Glucose-1-phosphate adenylyltransferase large subunit 3, chloroplastic (APL3), Arabidopsis thaliana

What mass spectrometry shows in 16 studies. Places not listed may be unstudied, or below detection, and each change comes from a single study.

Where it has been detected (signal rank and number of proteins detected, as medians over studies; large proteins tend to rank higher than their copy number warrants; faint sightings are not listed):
* shoot  rank 1500 of 5000 (2 studies, 700 to 2300)
* leaf epidermis  rank 1600 of 3700 (1 study)
* rosette  rank 1800 of 4000 (2 studies, 1700 to 1900)
* leaf  rank 1500 of 2700 (2 studies, 1200 to 1800)
* seedling  rank 2800 of 5600 (6 studies, 740 to 3600)
* leaf epidermis (Arabidopsis thaliana with Fusarium graminearum)  rank 2500 of 3600 (1 study)

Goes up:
* seeds of Arabidopsis thaliana accession Col-0; imbibed (48 h) vs after-ripened seeds, monosomal fraction: 5.2x (n=3)
* seedlings of Arabidopsis thaliana Col-0; 150 mM NaCl for 2 days vs untreated, in Col-0: 9.1x (n=3)
* seedlings of Arabidopsis thaliana bes1-D mutant; 150 mM NaCl for 2 days vs untreated, in bes1-D: 12x (n=3)
* Arabidopsis thaliana Col-0 plants; nitrogen starvation vs control with nitrogen: 8.5x (n=4)
* Arabidopsis thaliana plants; nitrogen starvation vs control with nitrogen, in atg5 knockout: 4.8x (n=4)
* Arabidopsis thaliana plants; nitrogen starvation vs control with nitrogen, in atg7 knockout: 7.3x (n=4)
* Arabidopsis thaliana plants; nitrogen starvation vs control with nitrogen, in atg8 nine-gene mutant: 5.4x (n=4)

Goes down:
* shoots of Arabidopsis thaliana seedlings; 48 h phosphate resupply vs continued phosphate starvation: 1.7x (n=4)
* Arabidopsis thaliana Col-0 plants; carbon starvation vs control with carbon: 1.9x (n=4)
* Arabidopsis thaliana plants; carbon starvation vs control with carbon, in atg7 knockout: 2.5x (n=4)
* Arabidopsis thaliana plants; carbon starvation vs control with carbon, in atg8 nine-gene mutant: 1.7x (n=4)

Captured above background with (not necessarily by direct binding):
* streptavidin pull-downs of biotinylated proteins from Arabidopsis thaliana seedlings; Turbo-FMT pull-down vs Turbo-YFP pull-down: 8x (n=3)